# Rattus norvegicus Degs1 (Sphingolipid delta(4)-desaturase DES1)

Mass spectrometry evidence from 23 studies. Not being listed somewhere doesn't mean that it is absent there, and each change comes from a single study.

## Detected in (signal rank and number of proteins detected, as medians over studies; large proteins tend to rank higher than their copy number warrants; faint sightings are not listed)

NR8383 macrophages	rank 810 of 1300 (1 study)
NR8383 cells	rank 1400 of 3700 (2 studies, 690 to 2000)
RCS cells	rank 1500 of 3400 (1 study)
spinal cord	rank 2100 of 4900 (3 studies, 1500 to 2800)
atrial cardiomyocytes	rank 2000 of 4400 (1 study)
PC12 cells	rank 2300 of 3600 (1 study)
bone marrow mesenchymal stromal cells	rank 3300 of 7300 (1 study)
cultured neuronal cells	rank 3100 of 6300 (1 study)
INS-1 cells	rank 2800 of 5000 (1 study)
liver	rank 3400 of 5900 (2 studies, 2200 to 4500)
cortical neurons	rank 3100 of 4700 (1 study)
heart	rank 3700 of 6500 (2 studies)
cardiomyocytes	rank 3400 of 5500 (1 study)
kidney	rank 4600 of 7600 (2 studies, 4100 to 5200)
INS-1E cells	rank 5700 of 10000 (1 study)
hippocampus	rank 5700 of 8900 (2 studies, 5300 to 6000)

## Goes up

angiotumoroids of primary rat breast tumor cells co-cultured with adipose-derived microvascular fragments in low-attachment culture vs spheroids of primary rat breast tumor cells grown in low-attachment culture; angiotumoroid (tumor cells plus microvascular fragments) vs tumor cell spheroid: 1.6× (n=4)

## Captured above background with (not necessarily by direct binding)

streptavidin pull-downs of pacSph-labelled sphingolipid-protein complexes from Sgpl1-knockout rat Ins1E cells; UV crosslinking vs no UV, after pacSph labelling: 8.5× (n=4, technical repeats)

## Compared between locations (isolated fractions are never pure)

Rattus norvegicus INS-1E cells; membrane fraction vs total lysate: 1.6× higher (n=3)